## ileS (Isoleucine--tRNA ligase), Vibrio parahaemolyticus

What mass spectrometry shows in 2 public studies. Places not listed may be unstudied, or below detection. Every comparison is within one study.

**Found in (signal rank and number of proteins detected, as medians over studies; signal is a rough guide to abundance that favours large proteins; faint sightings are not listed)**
  cultured cells: no. 120 of 2200 (1 study)
  biofilm: no. 120 of 1600 (1 study)

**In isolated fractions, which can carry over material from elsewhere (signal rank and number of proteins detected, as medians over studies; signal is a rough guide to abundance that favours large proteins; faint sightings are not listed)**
  cultured cells, culture medium: no. 210 of 790 (1 study)